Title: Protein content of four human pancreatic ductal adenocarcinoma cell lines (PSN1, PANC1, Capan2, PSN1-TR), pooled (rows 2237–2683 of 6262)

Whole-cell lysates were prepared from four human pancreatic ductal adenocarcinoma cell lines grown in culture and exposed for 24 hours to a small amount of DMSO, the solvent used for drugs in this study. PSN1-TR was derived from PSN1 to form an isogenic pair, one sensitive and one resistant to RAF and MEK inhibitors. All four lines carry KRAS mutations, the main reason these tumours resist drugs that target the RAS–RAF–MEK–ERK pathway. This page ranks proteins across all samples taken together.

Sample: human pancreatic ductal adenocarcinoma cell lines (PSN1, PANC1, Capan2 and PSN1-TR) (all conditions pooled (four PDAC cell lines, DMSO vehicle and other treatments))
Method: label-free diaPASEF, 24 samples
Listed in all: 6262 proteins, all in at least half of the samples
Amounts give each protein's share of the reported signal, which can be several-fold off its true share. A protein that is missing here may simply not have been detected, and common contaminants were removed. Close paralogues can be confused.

rank,gene_name,protein_name,amount (ppm),detected_in
2237,MRPL15,Large ribosomal subunit protein uL15m,86,24/24
2238,PIP5K1A,Phosphatidylinositol 4-phosphate 5-kinase type-1 alpha,86,24/24
2239,FASTKD2,"FAST kinase domain-containing protein 2, mitochondrial",86,24/24
2240,HDHD5,Haloacid dehalogenase-like hydrolase domain-containing 5,86,24/24
2241,NOP2,28S rRNA (cytosine(4447)-C(5))-methyltransferase,86,24/24
2242,PPHLN1,Periphilin-1,86,24/24
2243,LUZP1,Leucine zipper protein 1,86,24/24
2244,TUBGCP3,Gamma-tubulin complex component 3,86,24/24
2245,DST,Dystonin,86,24/24
2246,PPFIBP1,Liprin-beta-1,86,24/24
2247,MRPL1,Large ribosomal subunit protein uL1m,86,24/24
2248,ANAPC4,Anaphase-promoting complex subunit 4,86,24/24
2249,CISD1,CDGSH iron-sulfur domain-containing protein 1,86,24/24
2250,MSTO1,Protein misato homolog 1,85,24/24
2251,SNCG,Gamma-synuclein,85,18/24
2252,CSNK1A1,Casein kinase I isoform alpha,85,24/24
2253,UBE3C,Ubiquitin-protein ligase E3C,85,24/24
2254,ATP2B1,Plasma membrane calcium-transporting ATPase 1,85,24/24
2255,RAB3GAP2,Rab3 GTPase-activating protein non-catalytic subunit,85,24/24
2256,MPDU1,Mannose-P-dolichol utilization defect 1 protein,85,24/24
2257,GLG1,Golgi apparatus protein 1,85,24/24
2258,SLTM,SAFB-like transcription modulator,85,24/24
2259,EMC1,ER membrane protein complex subunit 1,85,24/24
2260,RBBP6,E3 ubiquitin-protein ligase RBBP6,85,24/24
2261,FKBP5,Peptidyl-prolyl cis-trans isomerase FKBP5,85,24/24
2262,EEA1,Early endosome antigen 1,85,24/24
2263,GORASP2,Golgi reassembly-stacking protein 2,85,24/24
2264,AKAP8L,A-kinase anchor protein 8-like,85,24/24
2265,CMBL,Carboxymethylenebutenolidase homolog,85,24/24
2266,TFDP1,Transcription factor Dp-1,85,24/24
2267,AIFM2,Ferroptosis suppressor protein 1,85,24/24
2268,BRCC3,Lys-63-specific deubiquitinase BRCC36,85,24/24
2269,TMEM263,Transmembrane protein 263,85,24/24
2270,UFL1,E3 UFM1-protein ligase 1,85,24/24
2271,PCYOX1,Prenylcysteine oxidase 1,85,24/24
2272,NDUFA6,NADH dehydrogenase [ubiquinone] 1 alpha subcomplex subunit 6,85,20/24
2273,SRSF11,Serine/arginine-rich splicing factor 11,84,24/24
2274,COX7C,"Cytochrome c oxidase subunit 7C, mitochondrial",84,24/24
2275,CIAO1,Probable cytosolic iron-sulfur protein assembly protein CIAO1,84,24/24
2276,NCKAP1,Nck-associated protein 1,84,24/24
2277,RRAS,Ras-related protein R-Ras,84,24/24
2278,NDUFB7,NADH dehydrogenase [ubiquinone] 1 beta subcomplex subunit 7,84,23/24
2279,MPI,Mannose-6-phosphate isomerase,84,24/24
2280,MAP1S,Microtubule-associated protein 1S,84,24/24
2281,LRRC8C,Volume-regulated anion channel subunit LRRC8C,84,22/24
2282,MRPL19,Large ribosomal subunit protein bL19m,84,16/24
2283,TEX10,Testis-expressed protein 10,84,24/24
2284,SUMF2,Inactive C-alpha-formylglycine-generating enzyme 2,84,24/24
2285,MRPS35,Small ribosomal subunit protein mS35,84,24/24
2286,IRF2BP1,Interferon regulatory factor 2-binding protein 1,84,24/24
2287,ILK,Scaffold protein ILK,84,24/24
2288,UQCRB,Cytochrome b-c1 complex subunit 7,84,24/24
2289,CLIC5,Chloride intracellular channel protein 5,84,18/24
2290,UPF3B,Regulator of nonsense transcripts 3B,84,21/24
2291,NDUFV2,"NADH dehydrogenase [ubiquinone] flavoprotein 2, mitochondrial",84,23/24
2292,DDX6,Probable ATP-dependent RNA helicase DDX6,84,24/24
2293,PDCD4,Programmed cell death protein 4,84,24/24
2294,ADISSP,Adipose-secreted signaling protein,84,24/24
2295,THEM6,Protein THEM6,84,22/24
2296,RCOR1,REST corepressor 1,84,24/24
2297,RNMT,mRNA cap guanine-N(7) methyltransferase,84,24/24
2298,PDIA5,Protein disulfide-isomerase A5,84,24/24
2299,INTS1,Integrator complex subunit 1,84,24/24
2300,ABCF3,ATP-binding cassette sub-family F member 3,84,24/24
2301,SMC4,Structural maintenance of chromosomes protein 4,83,24/24
2302,PDP1,"[Pyruvate dehydrogenase [acetyl-transferring]]-phosphatase 1, mitochondrial",83,24/24
2303,TOP1MT,"DNA topoisomerase I, mitochondrial",83,24/24
2304,SAMHD1,Deoxynucleoside triphosphate triphosphohydrolase SAMHD1,83,24/24
2305,SREK1,Splicing regulatory glutamine/lysine-rich protein 1,83,24/24
2306,PIN1,Peptidyl-prolyl cis-trans isomerase NIMA-interacting 1,83,24/24
2307,OGA,Protein O-GlcNAcase,83,24/24
2308,TRIM47,E3 ubiquitin-protein ligase TRIM47,83,24/24
2309,GRK2,Beta-adrenergic receptor kinase 1,83,24/24
2310,CWC22,Pre-mRNA-splicing factor CWC22 homolog,83,24/24
2311,KDM3B,Lysine-specific demethylase 3B,83,24/24
2312,HPS6,BLOC-2 complex member HPS6,83,24/24
2313,MTA1,Metastasis-associated protein MTA1,83,24/24
2314,RECQL,ATP-dependent DNA helicase Q1,83,24/24
2315,CAMSAP2,Calmodulin-regulated spectrin-associated protein 2,83,24/24
2316,DNM1,Dynamin-1,83,24/24
2317,EXOC1,Exocyst complex component 1,83,24/24
2318,PXK,PX domain-containing protein kinase-like protein,83,22/24
2319,LACTB,"Serine beta-lactamase-like protein LACTB, mitochondrial",83,24/24
2320,GBP1,Guanylate-binding protein 1,83,12/24
2321,EIF2AK4,eIF-2-alpha kinase GCN2,83,24/24
2322,MEMO1,Protein MEMO1,83,24/24
2323,APOOL,MICOS complex subunit MIC27,83,24/24
2324,HELLS,Lymphoid-specific helicase,83,24/24
2325,NUP210,Nuclear pore membrane glycoprotein 210,83,24/24
2326,CNN3,Calponin-3,83,24/24
2327,LARP7,La-related protein 7,83,24/24
2328,HSPA2,Heat shock-related 70 kDa protein 2,83,21/24
2329,ME1,NADP-dependent malic enzyme,83,24/24
2330,PLEKHA7,Pleckstrin homology domain-containing family A member 7,83,24/24
2331,SDF4,45 kDa calcium-binding protein,83,24/24
2332,EPN1,Epsin-1,83,24/24
2333,RBBP4,Histone-binding protein RBBP4,83,24/24
2334,BLVRB,Flavin reductase (NADPH),83,24/24
2335,DDX31,ATP-dependent DNA helicase DDX31,82,23/24
2336,RPS19BP1,Active regulator of SIRT1,82,24/24
2337,CTR9,RNA polymerase-associated protein CTR9 homolog,82,24/24
2338,FBLL1,RNA 2'-O-methyltransferase FBLL1,82,23/24
2339,TAF10,Transcription initiation factor TFIID subunit 10,82,24/24
2340,LRPAP1,Alpha-2-macroglobulin receptor-associated protein,82,24/24
2341,RRP15,RRP15-like protein,82,24/24
2342,ELP1,Elongator complex protein 1,82,24/24
2343,CHP1,Calcineurin B homologous protein 1,82,24/24
2344,PYCARD,Apoptosis-associated speck-like protein containing a CARD,82,21/24
2345,ARMC6,Armadillo repeat-containing protein 6,82,24/24
2346,MRPL27,Large ribosomal subunit protein bL27m,82,24/24
2347,TXNDC9,Thioredoxin domain-containing protein 9,82,24/24
2348,DDX50,ATP-dependent RNA helicase DDX50,82,24/24
2349,ITSN1,Intersectin-1,82,24/24
2350,PAK1IP1,p21-activated protein kinase-interacting protein 1,82,24/24
2351,ABCB7,"Iron-sulfur clusters transporter ABCB7, mitochondrial",81,24/24
2352,PEX14,Peroxisomal membrane protein PEX14,81,24/24
2353,SETD3,Actin-histidine N-methyltransferase,81,24/24
2354,IFI30,Gamma-interferon-inducible lysosomal thiol reductase,81,21/24
2355,TMED1,Transmembrane emp24 domain-containing protein 1,81,24/24
2356,NOA1,Nitric oxide-associated protein 1,81,24/24
2357,SYMPK,Symplekin,81,24/24
2358,FAM91A1,Protein FAM91A1,81,24/24
2359,SUCLG2,"Succinate--CoA ligase [GDP-forming] subunit beta, mitochondrial",81,24/24
2360,RNF19A,E3 ubiquitin-protein ligase RNF19A,81,21/24
2361,SNRPD3,Small nuclear ribonucleoprotein Sm D3,81,24/24
2362,THUMPD3,tRNA (guanine(6)-N(2))-methyltransferase THUMP3,81,24/24
2363,DHX57,Putative ATP-dependent RNA helicase DHX57,81,24/24
2364,KIF3B,Kinesin-like protein KIF3B,81,24/24
2365,MTX1,Metaxin-1,81,24/24
2366,NPEPL1,Probable aminopeptidase NPEPL1,81,24/24
2367,WDR77,Methylosome protein WDR77,81,24/24
2368,TSFM,"Elongation factor Ts, mitochondrial",81,24/24
2369,SMYD5,Protein-lysine N-trimethyltransferase SMYD5,81,24/24
2370,NT5DC2,5'-nucleotidase domain-containing protein 2,80,24/24
2371,THOC6,THO complex subunit 6,80,24/24
2372,FUCA1,Tissue alpha-L-fucosidase,80,19/24
2373,RHOT2,Mitochondrial Rho GTPase 2,80,24/24
2374,YTHDF2,YTH domain-containing family protein 2,80,24/24
2375,PYGM,"Glycogen phosphorylase, muscle form",80,24/24
2376,PPA2,"Inorganic pyrophosphatase 2, mitochondrial",80,24/24
2377,CSNK1D,Casein kinase I isoform delta,80,24/24
2378,CUTA,Protein CutA,80,23/24
2379,SLC26A6,Solute carrier family 26 member 6,80,21/24
2380,OGFOD1,Prolyl 3-hydroxylase OGFOD1,80,24/24
2381,PUM2,Pumilio homolog 2,80,24/24
2382,OXSM,"3-oxoacyl-[acyl-carrier-protein] synthase, mitochondrial",80,15/24
2383,SMARCAD1,SWI/SNF-related matrix-associated actin-dependent regulator of chromatin subfamily A containing DEAD/H box 1,80,24/24
2384,PLCB3,"1-phosphatidylinositol 4,5-bisphosphate phosphodiesterase beta-3",80,24/24
2385,TARBP1,tRNA (guanosine(18)-2'-O)-methyltransferase TARBP1,80,22/24
2386,ACYP1,Acylphosphatase-1,80,20/24
2387,PHF6,PHD finger protein 6,79,24/24
2388,SCFD1,Sec1 family domain-containing protein 1,79,24/24
2389,OGT,UDP-N-acetylglucosamine--peptide N-acetylglucosaminyltransferase 110 kDa subunit,79,24/24
2390,MIX23,Protein MIX23,79,24/24
2391,KEAP1,Kelch-like ECH-associated protein 1,79,24/24
2392,PIK3CA,"Phosphatidylinositol 4,5-bisphosphate 3-kinase catalytic subunit alpha isoform",79,24/24
2393,MRPL43,Large ribosomal subunit protein mL43,79,24/24
2394,HABP4,Intracellular hyaluronan-binding protein 4,79,24/24
2395,DNAJB4,DnaJ homolog subfamily B member 4,79,24/24
2396,RACGAP1,Rac GTPase-activating protein 1,79,24/24
2397,POLR2C,DNA-directed RNA polymerase II subunit RPB3,79,24/24
2398,TXLNA,Alpha-taxilin,79,24/24
2399,RRAS2,Ras-related protein R-Ras2,79,24/24
2400,CZIB,CXXC motif containing zinc binding protein,79,24/24
2401,DNTTIP2,Deoxynucleotidyltransferase terminal-interacting protein 2,79,24/24
2402,RNF20,E3 ubiquitin-protein ligase BRE1A,79,24/24
2403,WFS1,Wolframin,79,24/24
2404,NUP54,Nucleoporin p54,79,24/24
2405,TSG101,Tumor susceptibility gene 101 protein,79,24/24
2406,MKRN1,E3 ubiquitin-protein ligase makorin-1,79,24/24
2407,COA4,"Cytochrome c oxidase assembly factor 4 homolog, mitochondrial",79,24/24
2408,IFIT5,Interferon-induced protein with tetratricopeptide repeats 5,79,24/24
2409,OBSCN,Obscurin,79,24/24
2410,GBA1,Lysosomal acid glucosylceramidase,79,24/24
2411,ABLIM1,Actin-binding LIM protein 1,79,24/24
2412,DPY19L1,Protein C-mannosyl-transferase DPY19L1,79,24/24
2413,MRPL9,Large ribosomal subunit protein bL9m,79,24/24
2414,ERCC2,General transcription and DNA repair factor IIH helicase subunit XPD,79,24/24
2415,GALNS,N-acetylgalactosamine-6-sulfatase,79,22/24
2416,VPS13C,Intermembrane lipid transfer protein VPS13C,79,24/24
2417,PPP5C,Serine/threonine-protein phosphatase 5,79,24/24
2418,NCOR2,Nuclear receptor corepressor 2,78,24/24
2419,ESCO1,N-acetyltransferase ESCO1,78,23/24
2420,MTMR9,Myotubularin-related protein 9,78,24/24
2421,ZMYM3,Zinc finger MYM-type protein 3,78,24/24
2422,PRP4K,Serine/threonine-protein kinase PRP4 homolog,78,24/24
2423,SEC62,Translocation protein SEC62,78,24/24
2424,CEBPB,CCAAT/enhancer-binding protein beta,78,24/24
2425,STK4,Serine/threonine-protein kinase 4,78,24/24
2426,NT5C3A,Cytosolic 5'-nucleotidase 3A,78,24/24
2427,KIF4A,Chromosome-associated kinesin KIF4A,78,24/24
2428,DCTD,Deoxycytidylate deaminase,78,24/24
2429,ARHGAP35,Rho GTPase-activating protein 35,78,24/24
2430,TRIP11,Thyroid receptor-interacting protein 11,78,24/24
2431,PYCR3,Pyrroline-5-carboxylate reductase 3,78,24/24
2432,TTC17,Tetratricopeptide repeat protein 17,78,24/24
2433,MOCS2,Molybdopterin synthase catalytic subunit,78,24/24
2434,TMEM106B,Transmembrane protein 106B,78,24/24
2435,ARF5,ADP-ribosylation factor 5,78,24/24
2436,DLG3,Disks large homolog 3,78,24/24
2437,NCOR1,Nuclear receptor corepressor 1,78,24/24
2438,THNSL1,Threonine synthase-like 1,78,23/24
2439,LSR,Lipolysis-stimulated lipoprotein receptor,78,24/24
2440,CLNS1A,Methylosome subunit pICln,78,24/24
2441,CUL2,Cullin-2,78,24/24
2442,WASHC4,WASH complex subunit 4,78,24/24
2443,LAMC1,Laminin subunit gamma-1,78,24/24
2444,MRPS30,Large ribosomal subunit protein mL65,78,24/24
2445,CEPT1,Choline/ethanolaminephosphotransferase 1,78,24/24
2446,INPP4B,Inositol polyphosphate 4-phosphatase type II,78,22/24
2447,DEGS1,Sphingolipid delta(4)-desaturase DES1,78,24/24
2448,KLC2,Kinesin light chain 2,77,24/24
2449,ITGB4,Integrin beta-4,77,23/24
2450,OXA1L,Mitochondrial inner membrane protein OXA1L,77,17/24
2451,CD2BP2,CD2 antigen cytoplasmic tail-binding protein 2,77,24/24
2452,OSTF1,Osteoclast-stimulating factor 1,77,24/24
2453,NDUFA12,NADH dehydrogenase [ubiquinone] 1 alpha subcomplex subunit 12,77,24/24
2454,RBM3,RNA-binding protein 3,77,24/24
2455,VAC14,Protein VAC14 homolog,77,24/24
2456,MYCBP,c-Myc-binding protein,77,24/24
2457,RAB32,Ras-related protein Rab-32,77,24/24
2458,CHID1,Chitinase domain-containing protein 1,77,24/24
2459,PBRM1,Protein polybromo-1,77,24/24
2460,RRM2,Ribonucleoside-diphosphate reductase subunit M2,77,23/24
2461,NUP35,Nucleoporin NUP35,77,24/24
2462,NIT1,Deaminated glutathione amidase,77,24/24
2463,TOR1AIP2,Torsin-1A-interacting protein 2,77,24/24
2464,MLST8,Target of rapamycin complex subunit LST8,77,24/24
2465,CDS2,Phosphatidate cytidylyltransferase 2,77,24/24
2466,GRIPAP1,GRIP1-associated protein 1,77,24/24
2467,CSK,Tyrosine-protein kinase CSK,76,24/24
2468,ARRB1,Beta-arrestin-1,76,24/24
2469,CASP7,Caspase-7,76,24/24
2470,DIDO1,Death-inducer obliterator 1,76,24/24
2471,HARS2,"Histidine--tRNA ligase, mitochondrial",76,24/24
2472,TERF2,Telomeric repeat-binding factor 2,76,24/24
2473,TOMM20,Mitochondrial import receptor subunit TOM20 homolog,76,24/24
2474,EXOC2,Exocyst complex component 2,76,24/24
2475,GMPR2,GMP reductase 2,76,24/24
2476,TRIM33,E3 ubiquitin-protein ligase TRIM33,76,24/24
2477,ATP6V1H,V-type proton ATPase subunit H,76,24/24
2478,RICTOR,Rapamycin-insensitive companion of mTOR,76,24/24
2479,HDGFL2,Hepatoma-derived growth factor-related protein 2,76,24/24
2480,UBE4B,Ubiquitin conjugation factor E4 B,76,24/24
2481,ERLEC1,Endoplasmic reticulum lectin 1,76,24/24
2482,TBC1D15,TBC1 domain family member 15,76,24/24
2483,LRRCC1,Leucine-rich repeat and coiled-coil domain-containing protein 1,76,23/24
2484,PYCR2,Pyrroline-5-carboxylate reductase 2,76,24/24
2485,ALG1,Chitobiosyldiphosphodolichol beta-mannosyltransferase,76,24/24
2486,TMX3,Protein disulfide-isomerase TMX3,76,24/24
2487,NUDT2,Bis(5'-nucleosyl)-tetraphosphatase [asymmetrical],76,24/24
2488,TSEN34,tRNA-splicing endonuclease subunit Sen34,76,19/24
2489,DDB2,DNA damage-binding protein 2,75,24/24
2490,LAMB3,Laminin subunit beta-3,75,22/24
2491,STIM1,Stromal interaction molecule 1,75,24/24
2492,CCDC86,Coiled-coil domain-containing protein 86,75,24/24
2493,FAM114A1,Protein NOXP20,75,24/24
2494,MTOR,Serine/threonine-protein kinase mTOR,75,24/24
2495,DIS3L,DIS3-like exonuclease 1,75,24/24
2496,PDLIM4,PDZ and LIM domain protein 4,75,16/24
2497,VIPAS39,Spermatogenesis-defective protein 39 homolog,75,24/24
2498,DNMBP,Dynamin-binding protein,75,24/24
2499,PDHX,"Pyruvate dehydrogenase protein X component, mitochondrial",75,24/24
2500,EAF1,ELL-associated factor 1,75,24/24
2501,HECTD1,E3 ubiquitin-protein ligase HECTD1,75,24/24
2502,ATP6V0A1,V-type proton ATPase 116 kDa subunit a 1,75,24/24
2503,ELAC2,Zinc phosphodiesterase ELAC protein 2,75,24/24
2504,MEN1,Menin,75,24/24
2505,TP53I3,Quinone oxidoreductase PIG3,75,24/24
2506,TOR1B,Torsin-1B,75,24/24
2507,NUP43,Nucleoporin Nup43,75,24/24
2508,SCYL1,N-terminal kinase-like protein,75,24/24
2509,HNRNPA1L2,Heterogeneous nuclear ribonucleoprotein A1-like 2,75,24/24
2510,DAP,Death-associated protein 1,75,24/24
2511,MCU,"Calcium uniporter protein, mitochondrial",75,24/24
2512,IGBP1,Immunoglobulin-binding protein 1,75,24/24
2513,ANO10,Anoctamin-10,75,24/24
2514,ASPSCR1,Tether containing UBX domain for GLUT4,74,24/24
2515,USP8,Ubiquitin carboxyl-terminal hydrolase 8,74,24/24
2516,VPS4A,Vacuolar protein sorting-associated protein 4A,74,24/24
2517,NOM1,Nucleolar MIF4G domain-containing protein 1,74,24/24
2518,PAXX,Protein PAXX,74,24/24
2519,SLMAP,Sarcolemmal membrane-associated protein,74,24/24
2520,MRTFB,Myocardin-related transcription factor B,74,24/24
2521,MARCHF5,E3 ubiquitin-protein ligase MARCHF5,74,24/24
2522,FAH,Fumarylacetoacetase,74,24/24
2523,RIOK1,Serine/threonine-protein kinase RIO1,74,21/24
2524,HS1BP3,HCLS1-binding protein 3,74,24/24
2525,ZNF428,Zinc finger protein 428,74,23/24
2526,WASL,Actin nucleation-promoting factor WASL,74,24/24
2527,PTPN23,Tyrosine-protein phosphatase non-receptor type 23,74,24/24
2528,ZNRD2,Protein ZNRD2,74,24/24
2529,FAM162A,Protein FAM162A,74,24/24
2530,SRP19,Signal recognition particle 19 kDa protein,74,24/24
2531,FNBP4,Formin-binding protein 4,74,24/24
2532,PPWD1,Peptidylprolyl isomerase domain and WD repeat-containing protein 1,74,24/24
2533,RAB31,Ras-related protein Rab-31,74,22/24
2534,NCOA5,Nuclear receptor coactivator 5,74,24/24
2535,ALDH1B1,"Aldehyde dehydrogenase X, mitochondrial",74,24/24
2536,ATP5MF,"ATP synthase F(0) complex subunit f, mitochondrial",74,19/24
2537,RBM22,Pre-mRNA-splicing factor RBM22,74,24/24
2538,FIP1L1,Pre-mRNA 3'-end-processing factor FIP1,74,24/24
2539,STX16,Syntaxin-16,74,24/24
2540,GID8,Glucose-induced degradation protein 8 homolog,74,24/24
2541,SDHB,"Succinate dehydrogenase [ubiquinone] iron-sulfur subunit, mitochondrial",74,24/24
2542,STX4,Syntaxin-4,73,24/24
2543,CNTRL,Centriolin,73,18/24
2544,LAMB1,Laminin subunit beta-1,73,24/24
2545,RAB22A,Ras-related protein Rab-22A,73,24/24
2546,RAP1B,Ras-related protein Rap-1b,73,24/24
2547,ASS1,Argininosuccinate synthase,73,18/24
2548,CHAC2,Glutathione-specific gamma-glutamylcyclotransferase 2,73,24/24
2549,PLAA,Phospholipase A-2-activating protein,73,24/24
2550,SLC25A10,Mitochondrial dicarboxylate carrier,73,24/24
2551,GAA,Lysosomal alpha-glucosidase,73,24/24
2552,ATR,Serine/threonine-protein kinase ATR,73,24/24
2553,GLRX,Glutaredoxin-1,73,15/24
2554,FDXR,"NADPH:adrenodoxin oxidoreductase, mitochondrial",73,24/24
2555,B4GAT1,"Beta-1,4-glucuronyltransferase 1",73,23/24
2556,NIFK,MKI67 FHA domain-interacting nucleolar phosphoprotein,73,24/24
2557,RABGAP1,Rab GTPase-activating protein 1,73,24/24
2558,SPEN,Msx2-interacting protein,73,24/24
2559,CWF19L1,CWF19-like protein 1,73,24/24
2560,TIMM13,Mitochondrial import inner membrane translocase subunit Tim13,73,24/24
2561,FERMT1,Fermitin family homolog 1,73,19/24
2562,SPNS1,Protein spinster homolog 1,73,24/24
2563,POLD1,DNA polymerase delta catalytic subunit,73,24/24
2564,EXOC6B,Exocyst complex component 6B,73,24/24
2565,EXOSC3,Exosome complex component RRP40,73,24/24
2566,SOS1,Son of sevenless homolog 1,73,24/24
2567,DRG2,Developmentally-regulated GTP-binding protein 2,73,24/24
2568,PSMD9,26S proteasome non-ATPase regulatory subunit 9,73,24/24
2569,ACY1,Aminoacylase-1,73,24/24
2570,P3H1,Prolyl 3-hydroxylase 1,73,24/24
2571,PPP1CB,Serine/threonine-protein phosphatase PP1-beta catalytic subunit,73,24/24
2572,PGP,Glycerol-3-phosphate phosphatase,73,24/24
2573,CDK7,Cyclin-dependent kinase 7,73,24/24
2574,NAGK,N-acetyl-D-glucosamine kinase,72,24/24
2575,VPS35L,VPS35 endosomal protein-sorting factor-like,72,24/24
2576,EVPL,Envoplakin,72,24/24
2577,LRWD1,Leucine-rich repeat and WD repeat-containing protein 1,72,24/24
2578,GALK1,Galactokinase,72,24/24
2579,EIF2B2,Translation initiation factor eIF2B subunit beta,72,24/24
2580,NDUFA10,"NADH dehydrogenase [ubiquinone] 1 alpha subcomplex subunit 10, mitochondrial",72,24/24
2581,ZMAT2,Zinc finger matrin-type protein 2,72,24/24
2582,DDRGK1,DDRGK domain-containing protein 1,72,24/24
2583,RABGGTB,Geranylgeranyl transferase type-2 subunit beta,72,24/24
2584,PMM2,Phosphomannomutase 2,72,24/24
2585,FHOD1,FH1/FH2 domain-containing protein 1,72,24/24
2586,CCDC22,Coiled-coil domain-containing protein 22,72,24/24
2587,PPIL4,Peptidyl-prolyl cis-trans isomerase-like 4,72,24/24
2588,ATL2,Atlastin-2,72,24/24
2589,CTPS2,CTP synthase 2,72,24/24
2590,MRPL49,Large ribosomal subunit protein mL49,72,24/24
2591,BAX,Apoptosis regulator BAX,72,24/24
2592,RIMOC1,RAB7A-interacting MON1-CCZ1 complex subunit 1,72,24/24
2593,MYO1E,Unconventional myosin-Ie,72,24/24
2594,TMLHE,"Trimethyllysine dioxygenase, mitochondrial",72,24/24
2595,TAOK1,Serine/threonine-protein kinase TAO1,72,24/24
2596,CIP2A,Protein CIP2A,72,24/24
2597,NLE1,Notchless protein homolog 1,72,24/24
2598,IGF2BP2,Insulin-like growth factor 2 mRNA-binding protein 2,72,24/24
2599,UFD1,Ubiquitin recognition factor in ER-associated degradation protein 1,72,24/24
2600,SH3GLB2,Endophilin-B2,71,24/24
2601,CPSF2,Cleavage and polyadenylation specificity factor subunit 2,71,24/24
2602,VPS37B,Vacuolar protein sorting-associated protein 37B,71,24/24
2603,AGO3,Protein argonaute-3,71,24/24
2604,VPS18,Vacuolar protein sorting-associated protein 18 homolog,71,24/24
2605,SHPK,Sedoheptulokinase,71,24/24
2606,GTF3C2,General transcription factor 3C polypeptide 2,71,24/24
2607,LANCL2,LanC-like protein 2,71,24/24
2608,SMARCD2,SWI/SNF-related matrix-associated actin-dependent regulator of chromatin subfamily D member 2,71,24/24
2609,NTMT1,N-terminal Xaa-Pro-Lys N-methyltransferase 1,71,24/24
2610,KIF13A,Kinesin-like protein KIF13A,71,24/24
2611,NFKB1,Nuclear factor NF-kappa-B p105 subunit,71,24/24
2612,LRMDA,Leucine-rich melanocyte differentiation-associated protein,71,21/24
2613,PTP4A2,Protein tyrosine phosphatase type IVA 2,71,24/24
2614,WDHD1,WD repeat and HMG-box DNA-binding protein 1,71,24/24
2615,CHTF18,Chromosome transmission fidelity protein 18 homolog,71,24/24
2616,LIMK2,LIM domain kinase 2,71,19/24
2617,SARS2,"Serine--tRNA ligase, mitochondrial",71,24/24
2618,MED24,Mediator of RNA polymerase II transcription subunit 24,71,24/24
2619,DPYSL4,Dihydropyrimidinase-related protein 4,71,20/24
2620,ANK1,Ankyrin-1,71,21/24
2621,RBM15,RNA-binding protein 15,71,24/24
2622,DCP1A,mRNA-decapping enzyme 1A,71,24/24
2623,MRPS12,Small ribosomal subunit protein uS12m,71,24/24
2624,RBM6,RNA-binding protein 6,71,24/24
2625,NXF1,Nuclear RNA export factor 1,71,24/24
2626,YY1,Transcriptional repressor protein YY1,70,24/24
2627,GEMIN4,Gem-associated protein 4,70,24/24
2628,AFDN,Afadin,70,24/24
2629,WDR75,WD repeat-containing protein 75,70,24/24
2630,CTSZ,Cathepsin Z,70,23/24
2631,RMDN1,Regulator of microtubule dynamics protein 1,70,20/24
2632,ICAM1,Intercellular adhesion molecule 1,70,23/24
2633,PEF1,Peflin,70,24/24
2634,MAGT1,Dolichyl-diphosphooligosaccharide--protein glycosyltransferase subunit MAGT1,70,18/24
2635,TRRAP,Transformation/transcription domain-associated protein,70,24/24
2636,QKI,KH domain-containing RNA-binding protein QKI,70,24/24
2637,STX12,Syntaxin-12,70,22/24
2638,ZNF281,Zinc finger protein 281,70,24/24
2639,CDC26,Anaphase-promoting complex subunit CDC26,70,24/24
2640,CPT2,"Carnitine O-palmitoyltransferase 2, mitochondrial",70,24/24
2641,LAMP1,Lysosome-associated membrane glycoprotein 1,70,24/24
2642,HMG20A,High mobility group protein 20A,70,24/24
2643,CDC16,Cell division cycle protein 16 homolog,70,24/24
2644,ENPP4,Bis(5'-adenosyl)-triphosphatase ENPP4,70,22/24
2645,CEP135,Centrosomal protein of 135 kDa,70,19/24
2646,ARHGEF18,Rho guanine nucleotide exchange factor 18,70,24/24
2647,TTC4,Tetratricopeptide repeat protein 4,70,24/24
2648,ANAPC1,Anaphase-promoting complex subunit 1,70,24/24
2649,PLEKHG2,Pleckstrin homology domain-containing family G member 2,70,18/24
2650,PIP4K2A,Phosphatidylinositol 5-phosphate 4-kinase type-2 alpha,70,24/24
2651,PPAN,Suppressor of SWI4 1 homolog,70,24/24
2652,LMAN2,Vesicular integral-membrane protein VIP36,70,24/24
2653,COG3,Conserved oligomeric Golgi complex subunit 3,70,24/24
2654,RLIG1,RNA ligase 1,70,23/24
2655,DYNLRB1,Dynein light chain roadblock-type 1,70,24/24
2656,ELP2,Elongator complex protein 2,70,24/24
2657,TRAM1,Translocating chain-associated membrane protein 1,70,23/24
2658,GPKOW,G-patch domain and KOW motifs-containing protein,70,24/24
2659,XRCC1,DNA repair protein XRCC1,70,24/24
2660,VWA8,von Willebrand factor A domain-containing protein 8,70,24/24
2661,ARHGAP29,Rho GTPase-activating protein 29,70,24/24
2662,TMEM65,Transmembrane protein 65,70,21/24
2663,GABARAP,Gamma-aminobutyric acid receptor-associated protein,69,24/24
2664,CES1,Liver carboxylesterase 1,69,20/24
2665,EIF3F,Eukaryotic translation initiation factor 3 subunit F,69,24/24
2666,SERF2,Small EDRK-rich factor 2,69,24/24
2667,STK32C,Serine/threonine-protein kinase 32C,69,24/24
2668,NPC1,NPC intracellular cholesterol transporter 1,69,24/24
2669,DNAJB6,DnaJ homolog subfamily B member 6,69,24/24
2670,HIKESHI,Protein Hikeshi,69,24/24
2671,SKIC2,Superkiller complex protein 2,69,24/24
2672,TIMM8B,Mitochondrial import inner membrane translocase subunit Tim8 B,69,23/24
2673,MTIF2,"Translation initiation factor IF-2, mitochondrial",69,24/24
2674,INTS5,Integrator complex subunit 5,69,24/24
2675,TXNRD2,"Thioredoxin reductase 2, mitochondrial",69,24/24
2676,DHX16,Pre-mRNA-splicing factor ATP-dependent RNA helicase DHX16,69,24/24
2677,GNPNAT1,Glucosamine 6-phosphate N-acetyltransferase,69,24/24
2678,NFIC,Nuclear factor 1 C-type,69,24/24
2679,C2CD2,C2 domain-containing protein 2,69,24/24
2680,SPATS2,Spermatogenesis-associated serine-rich protein 2,69,24/24
2681,PGM3,Phosphoacetylglucosamine mutase,69,24/24
2682,APPL1,DCC-interacting protein 13-alpha,69,24/24
2683,PALS2,Protein PALS2,69,24/24